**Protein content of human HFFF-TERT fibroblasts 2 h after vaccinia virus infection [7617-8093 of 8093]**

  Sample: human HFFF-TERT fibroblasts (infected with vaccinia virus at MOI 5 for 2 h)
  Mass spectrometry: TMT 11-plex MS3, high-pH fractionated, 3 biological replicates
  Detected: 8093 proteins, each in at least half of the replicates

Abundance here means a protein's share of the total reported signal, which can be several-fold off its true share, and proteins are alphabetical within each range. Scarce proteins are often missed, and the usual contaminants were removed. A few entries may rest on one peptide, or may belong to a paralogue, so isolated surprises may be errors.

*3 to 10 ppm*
symbol	protein_id	matched_species
ACBD7	Q8N6N7	Homo sapiens
ACSL6	Q9UKU0	Homo sapiens
ADAMTS2	O95450	Homo sapiens
AEBP2	Q6ZN18	Homo sapiens
AGAP1	Q9UPQ3	Homo sapiens
AHI1	Q8N157	Homo sapiens
AKAP7	Q9P0M2	Homo sapiens
AKR1D1	P51857	Homo sapiens
ALG12	Q9BV10	Homo sapiens
ALKBH6	Q3KRA9	Homo sapiens
AMBRA1	Q9C0C7	Homo sapiens
ANTKMT	Q9BQD7	Homo sapiens
AP1G2	O75843	Homo sapiens
AP5S1	Q9NUS5	Homo sapiens
APBA3	O96018	Homo sapiens
APOBEC3F	Q8IUX4	Homo sapiens
APOBEC3G	Q9HC16	Homo sapiens
ARSL	P51690	Homo sapiens
ARVCF	O00192	Homo sapiens
ARX	Q96QS3	Homo sapiens
ATP10D	Q9P241	Homo sapiens
ATP7B	P35670	Homo sapiens
BBS2	Q9BXC9	Homo sapiens
BBS7	Q8IWZ6	Homo sapiens
BCLAF3	A2AJT9	Homo sapiens
BDP1	A6H8Y1	Homo sapiens
BMAL1	O00327	Homo sapiens
BMPER	Q8N8U9	Homo sapiens
BNC2	Q6ZN30	Homo sapiens
BOK	Q9UMX3	Homo sapiens
BORCS8	Q96FH0	Homo sapiens
BRI3BP	Q8WY22	Homo sapiens
BTBD1	Q9H0C5	Homo sapiens
BTRC	Q9Y297	Homo sapiens
C11orf96	Q7Z7L8	Homo sapiens
C15orf39	Q6ZRI6	Homo sapiens
C2CD3	Q4AC94	Homo sapiens
C8orf88	P0DMB2	Homo sapiens
CA8	P35219	Homo sapiens
CACNA1C	Q13936	Homo sapiens
CALHM2	Q9HA72	Homo sapiens
CARD8	Q9Y2G2	Homo sapiens
CASTOR2	A6NHX0	Homo sapiens
CCDC102B	Q68D86	Homo sapiens
CCDC85A	Q96PX6	Homo sapiens
CCNC	P24863	Homo sapiens
CD274	Q9NZQ7	Homo sapiens
CDC6	Q99741	Homo sapiens
CDK11A	Q9UQ88	Homo sapiens
CDKN2B	P42772	Homo sapiens
CDPF1	Q6NVV7	Homo sapiens
CFAP418	Q96NL8	Homo sapiens
CHCHD7	Q9BUK0	Homo sapiens
CLCN5	P51795	Homo sapiens
CMTR2	Q8IYT2	Homo sapiens
COP1	Q8NHY2	Homo sapiens
COQ10B	Q9H8M1	Homo sapiens
COQ6	Q9Y2Z9	Homo sapiens
COX16	Q9P0S2	Homo sapiens
CRADD	P78560	Homo sapiens
CRY1	Q16526	Homo sapiens
DEAF1	O75398	Homo sapiens
DERPC	P0CG12	Homo sapiens
DGLUCY	Q7Z3D6	Homo sapiens
DKK3	Q9UBP4	Homo sapiens
DNAJB5	O75953	Homo sapiens
DNAJC30	Q96LL9	Homo sapiens
DONSON	Q9NYP3	Homo sapiens
DOT1L	Q8TEK3	Homo sapiens
DPH6	Q7L8W6	Homo sapiens
DPYSL4	O14531	Homo sapiens
DTNA	Q9Y4J8	Homo sapiens
DTWD2	Q8NBA8	Homo sapiens
DXO	O77932	Homo sapiens
EBAG9	O00559	Homo sapiens
EEF1AKMT2	Q5JPI9	Homo sapiens
EEPD1	Q7L9B9	Homo sapiens
EID2	Q8N6I1	Homo sapiens
ELF4	Q99607	Homo sapiens
EMC9	Q9Y3B6	Homo sapiens
EME1	Q96AY2	Homo sapiens
EPC2	Q52LR7	Homo sapiens
ERCC6L2	Q5T890	Homo sapiens
ESCO2	Q56NI9	Homo sapiens
ETV3	P41162	Homo sapiens
FAM20A	Q96MK3	Homo sapiens
FAM241A	Q8N8J7	Homo sapiens
FAM76A	Q8TAV0	Homo sapiens
FANCB	Q8NB91	Homo sapiens
FASTK	Q14296	Homo sapiens
FBLN5	Q9UBX5	Homo sapiens
FBXL12	Q9NXK8	Homo sapiens
FBXL8	Q96CD0	Homo sapiens
FOXF1	Q12946	Homo sapiens
FOXJ3	Q9UPW0	Homo sapiens
FRRS1	Q6ZNA5	Homo sapiens
GID4	Q8IVV7	Homo sapiens
GTF2A1	P52655	Homo sapiens
GXYLT1	Q4G148	Homo sapiens
HASPIN	Q8TF76	Homo sapiens
HIF1A	Q16665	Homo sapiens
HMBOX1	Q6NT76	Homo sapiens
HMGXB3	Q12766	Homo sapiens
HOMER1	Q86YM7	Homo sapiens
HSPBAP1	Q96EW2	Homo sapiens
ICE2	Q659A1	Homo sapiens
IFT46	Q9NQC8	Homo sapiens
INTS6L	Q5JSJ4	Homo sapiens
KBTBD4	Q9NVX7	Homo sapiens
KIAA1549	Q9HCM3	Homo sapiens
KITLG	P21583	Homo sapiens
KLHDC8B	Q8IXV7	Homo sapiens
KLHL12	Q53G59	Homo sapiens
KLHL9	Q9P2J3	Homo sapiens
KMT5B	Q4FZB7	Homo sapiens
KYAT1	Q16773	Homo sapiens
L1RE1	Q9UN81	Homo sapiens
LRP11	Q86VZ4	Homo sapiens
LRP4	O75096	Homo sapiens
LSM11	P83369	Homo sapiens
LTBP4	Q8N2S1	Homo sapiens
LYZ	P61626	Homo sapiens
MAFG	O15525	Homo sapiens
MAP3K11	Q16584	Homo sapiens
MARCHF7	Q9H992	Homo sapiens
MARS2	Q96GW9	Homo sapiens
MAU2	Q9Y6X3	Homo sapiens
MED10	Q9BTT4	Homo sapiens
MEIS1	O00470	Homo sapiens
METAP1D	Q6UB28	Homo sapiens
MEX3C	Q5U5Q3	Homo sapiens
MFAP2	P55001	Homo sapiens
MKNK1	Q9BUB5	Homo sapiens
MLLT10	P55197	Homo sapiens
MOSPD1	Q9UJG1	Homo sapiens
MRFAP1	Q9Y605	Homo sapiens
MROH2B	Q7Z745	Homo sapiens
MRPL51	Q4U2R6	Homo sapiens
MRPS24	Q96EL2	Homo sapiens
MSMO1	Q15800	Homo sapiens
MTF1	Q14872	Homo sapiens
MTFP1	Q9UDX5	Homo sapiens
NEDD9	Q14511	Homo sapiens
NFKBIA	P25963	Homo sapiens
NOMO1	Q15155	Homo sapiens
NOS1AP	O75052	Homo sapiens
NPRL3	Q12980	Homo sapiens
NTAQ1	Q96HA8	Homo sapiens
OPG060	Q80HX4	Vaccinia virus
OPG121	P04311	Vaccinia virus
OSGEPL1	Q9H4B0	Homo sapiens
OTUD3	Q5T2D3	Homo sapiens
OTUD5	Q96G74	Homo sapiens
OXNAD1	Q96HP4	Homo sapiens
PABPN1	Q86U42	Homo sapiens
PAMR1	Q6UXH9	Homo sapiens
PAN2	Q504Q3	Homo sapiens
PATJ	Q8NI35	Homo sapiens
PDF	Q9HBH1	Homo sapiens
PDK2	Q15119	Homo sapiens
PECR	Q9BY49	Homo sapiens
PEX6	Q13608	Homo sapiens
PGPEP1	Q9NXJ5	Homo sapiens
PHAF1	Q9BSU1	Homo sapiens
PIP4P2	Q8N4L2	Homo sapiens
PLCE1	Q9P212	Homo sapiens
PLEKHJ1	Q9NW61	Homo sapiens
PLSCR3	Q9NRY6	Homo sapiens
PNMA2	Q9UL42	Homo sapiens
PNPLA2	Q96AD5	Homo sapiens
POLE2	P56282	Homo sapiens
POLR3H	Q9Y535	Homo sapiens
POMT2	Q9UKY4	Homo sapiens
PRUNE2	Q8WUY3	Homo sapiens
PTGIS	Q16647	Homo sapiens
PTRH1	Q86Y79	Homo sapiens
PUS3	Q9BZE2	Homo sapiens
PXMP2	Q9NR77	Homo sapiens
PXYLP1	Q8TE99	Homo sapiens
PYURF	Q96I23	Homo sapiens
RAD51AP1	Q96B01	Homo sapiens
RAP2A	P10114	Homo sapiens
RBM18	Q96H35	Homo sapiens
RBM38	Q9H0Z9	Homo sapiens
REEP6	Q96HR9	Homo sapiens
RETREG2	Q8NC44	Homo sapiens
REV3L	O60673	Homo sapiens
RFT1	Q96AA3	Homo sapiens
RGL3	Q3MIN7	Homo sapiens
RGP1	Q92546	Homo sapiens
RGPD2	P0DJD1	Homo sapiens
RNF11	Q9Y3C5	Homo sapiens
ROMO1	P60602	Homo sapiens
RPP21	Q9H633	Homo sapiens
RPP25L	Q8N5L8	Homo sapiens
RUBCN	Q92622	Homo sapiens
RUNX3	Q13761	Homo sapiens
RXYLT1	Q9Y2B1	Homo sapiens
SAP30L	Q9HAJ7	Homo sapiens
SCARA3	Q6AZY7	Homo sapiens
SCOC	Q9UIL1	Homo sapiens
SDC3	O75056	Homo sapiens
SENP2	Q9HC62	Homo sapiens
SESN2	P58004	Homo sapiens
SETMAR	Q53H47	Homo sapiens
SEZ6L2	Q6UXD5	Homo sapiens
SIKE1	Q9BRV8	Homo sapiens
SKAP2	O75563	Homo sapiens
SLC25A19	Q9HC21	Homo sapiens
SLC35B3	Q9H1N7	Homo sapiens
SLC38A9	Q8NBW4	Homo sapiens
SNAP47	Q5SQN1	Homo sapiens
SPATA2	Q9UM82	Homo sapiens
SPICE1	Q8N0Z3	Homo sapiens
SPRYD3	Q8NCJ5	Homo sapiens
SS18L1	O75177	Homo sapiens
ST3GAL2	Q16842	Homo sapiens
STARD10	Q9Y365	Homo sapiens
STARD3NL	O95772	Homo sapiens
SUPT20H	Q8NEM7	Homo sapiens
SUV39H1	O43463	Homo sapiens
SUV39H2	Q9H5I1	Homo sapiens
SYNGR1	O43759	Homo sapiens
TAB3	Q8N5C8	Homo sapiens
TADA2A	O75478	Homo sapiens
TAF9B	Q9HBM6	Homo sapiens
TAFAZZIN	Q16635	Homo sapiens
TBC1D12	O60347	Homo sapiens
TBRG1	Q3YBR2	Homo sapiens
TCP11L2	Q8N4U5	Homo sapiens
TCTN3	Q6NUS6	Homo sapiens
TEAD4	Q15561	Homo sapiens
TERF1	P54274	Homo sapiens
TEX9	Q8N6V9	Homo sapiens
TFAP2C	Q92754	Homo sapiens
THAP4	Q8WY91	Homo sapiens
TLE1	Q04724	Homo sapiens
TMEM131L	A2VDJ0	Homo sapiens
TMEM223	A0PJW6	Homo sapiens
TMEM98	Q9Y2Y6	Homo sapiens
TNFAIP1	Q13829	Homo sapiens
TNFRSF10B	O14763	Homo sapiens
TREX1	Q9NSU2	Homo sapiens
TRIM14	Q14142	Homo sapiens
TRMT44	Q8IYL2	Homo sapiens
TRPC4AP	Q8TEL6	Homo sapiens
TTC3	P53804	Homo sapiens
TUSC2	O75896	Homo sapiens
TWIST1	Q15672	Homo sapiens
TXNL4B	Q9NX01	Homo sapiens
UBXN8	O00124	Homo sapiens
VACWR199	Q01222	Vaccinia virus
WASH6P	Q9NQA3	Homo sapiens
WDR83	Q9BRX9	Homo sapiens
WDTC1	Q8N5D0	Homo sapiens
XPA	P23025	Homo sapiens
YY1AP1	Q9H869	Homo sapiens
ZBED6	P86452	Homo sapiens
ZC3H12A	Q5D1E8	Homo sapiens
ZDBF2	Q9HCK1	Homo sapiens
ZFP1	Q6P2D0	Homo sapiens
ZFTA	C9JLR9	Homo sapiens
ZFYVE27	Q5T4F4	Homo sapiens
ZNF16	P17020	Homo sapiens
ZNF317	Q96PQ6	Homo sapiens
ZNF362	Q5T0B9	Homo sapiens
ZNF768	Q9H5H4	Homo sapiens
ZNRF2	Q8NHG8	Homo sapiens
ZRSR2	Q15696	Homo sapiens
ZSCAN18	Q8TBC5	Homo sapiens

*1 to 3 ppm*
gene_name	accession
ABCC10	Q5T3U5
ADAM19	Q9H013
ADAMTS15	Q8TE58
ADCY7	P51828
ALPK1	Q96QP1
ANKRD16	Q6P6B7
ANO8	Q9HCE9
APEX2	Q9UBZ4
APOBEC3D	Q96AK3
ARF1	P84077
ARHGEF3	Q9NR81
ARL13B	Q3SXY8
ARNT2	Q9HBZ2
ASB3	Q9Y575
ASNSD1	Q9NWL6
ATF6B	Q99941
ATG13	O75143
ATP6V1G2	O95670
B3GALNT2	Q8NCR0
B3GNT9	Q6UX72
B9D1	Q9UPM9
BCAS4	Q8TDM0
BRMS1	Q9HCU9
C1orf226	A1L170
C4orf46	Q504U0
C8orf82	Q6P1X6
CABLES2	Q9BTV7
CAPN15	O75808
CARNMT1	Q8N4J0
CBARP	Q8N350
CCN3	P48745
CDC45	O75419
CDCP1	Q9H5V8
CDK14	O94921
CHST12	Q9NRB3
CIAO2A	Q9H5X1
CNEP1R1	Q8N9A8
COMP	P49747
COX15	Q7KZN9
CPZ	Q66K79
CSAD	Q9Y600
CTDSPL	O15194
CYP2U1	Q7Z449
DAPK1	P53355
DCAF10	Q5QP82
DCLRE1C	Q96SD1
DESI1	Q6ICB0
DGCR2	P98153
DHRS3	O75911
DNAJB9	Q9UBS3
DUSP1	P28562
DUSP19	Q8WTR2
DYRK2	Q92630
ENGASE	Q8NFI3
ENPP2	Q13822
EREG	O14944
EZH1	Q92800
FAM219B	Q5XKK7
FAM43A	Q8N2R8
FAM50B	Q9Y247
FAM89A	Q96GI7
FAM89B	Q8N5H3
FBXL19	Q6PCT2
FBXO2	Q9UK22
FCSK	Q8N0W3
FIZ1	Q96SL8
FXN	Q16595
FZR1	Q9UM11
GABPB2	Q8TAK5
GANC	Q8TET4
GCNT4	Q9P109
GFPT2	O94808
GPAM	Q9HCL2
HDAC8	Q9BY41
HFE	Q30201
ID3	Q02535
IDS	P22304
IL10RB	Q08334
INO80C	Q6PI98
INTS5	Q6P9B9
IRX5	P78411
ITFG2	Q969R8
JAK2	O60674
KIAA0753	Q2KHM9
KLHL36	Q8N4N3
LAGE3	Q14657
LCORL	Q8N3X6
LDAF1	Q96B96
LURAP1	Q96LR2
MAD2L2	Q9UI95
MAFK	O60675
MAN2A2	P49641
MAP2K5	Q13163
MAPKAPK5	Q8IW41
MCC	P23508
MCM10	Q7L590
MEF2A	Q02078
MKRN4P	Q13434
MLLT6	P55198
MON1B	Q7L1V2
MTARC1	Q5VT66
MTO1	Q9Y2Z2
MTRFR	Q9H3J6
MYNN	Q9NPC7
NARF	Q9UHQ1
NDUFAF3	Q9BU61
NPRL2	Q8WTW4
NR2C1	P13056
OLFML2A	Q68BL7
PAPOLG	Q9BWT3
PASK	Q96RG2
PCDHGA10	Q9Y5H3
PDE4D	Q08499
PDGFC	Q9NRA1
PDGFRL	Q15198
PEX2	P28328
PGS1	Q32NB8
PHKA1	P46020
PHLPP2	Q6ZVD8
PLEKHA8	Q96JA3
PMS2CL	Q68D20
POLG2	Q9UHN1
POP5	Q969H6
PPP1R13B	Q96KQ4
PPP1R15B	Q5SWA1
PPP2R3C	Q969Q6
PPTC7	Q8NI37
PTPDC1	A2A3K4
PTPN18	Q99952
RAD51	Q06609
RARA	P10276
RARB	P10826
RBM41	Q96IZ5
RETREG3	Q86VR2
RFXANK	O14593
RGMB	Q6NW40
RGS17	Q9UGC6
RNF10	Q8N5U6
RNF135	Q8IUD6
RNF138	Q8WVD3
RNF170	Q96K19
S1PR3	Q99500
SATB2	Q9UPW6
SFMBT1	Q9UHJ3
SGO1	Q5FBB7
SH3BP5	O60239
SLC27A3	Q5K4L6
SLC6A9	P48067
SLC7A2	P52569
SLX4	Q8IY92
SMCR8	Q8TEV9
SMPDL3A	Q92484
SNAPC4	Q5SXM2
SNPH	O15079
SNX16	P57768
SPIN2B	Q9BPZ2
SSH2	Q76I76
STK32B	Q9NY57
STRADA	Q7RTN6
SVIP	Q8NHG7
SWI5	Q1ZZU3
TARBP1	Q13395
TEK	Q02763
THEMIS2	Q5TEJ8
TIFA	Q96CG3
TIGD2	Q4W5G0
TMCC1	O94876
TMEM126B	Q8IUX1
TMEM128	Q5BJH2
TMEM161A	Q9NX61
TMEM9	Q9P0T7
TOB2	Q14106
TOPORS	Q9NS56
TPPP	O94811
TRAF4	Q9BUZ4
TXNDC11	Q6PKC3
TYSND1	Q2T9J0
USP6NL	Q92738
UVSSA	Q2YD98
VSIG10	Q8N0Z9
WDR54	Q9H977
ZBTB8A	Q96BR9
ZC3H8	Q8N5P1
ZDHHC18	Q9NUE0
ZFP36	P26651
ZNF142	P52746
ZNF267	Q14586
ZNF286B	P0CG31
ZNF414	Q96IQ9
ZNF507	Q8TCN5
ZNF593	O00488
ZNF771	Q7L3S4
ZNF808	Q8N4W9
ZNF93	P35789

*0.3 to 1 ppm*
gene	accession
ACP6	Q9NPH0
AKAP5	P24588
ARHGAP6	O43182
FAM169A	Q9Y6X4
FBXL2	Q9UKC9
NCALD	P61601
NCOA1	Q15788
RAD51D	O75771
RPP14	O95059
SNAPC3	Q92966
SPHK1	Q9NYA1
TET2	Q6N021
YIPF6	Q96EC8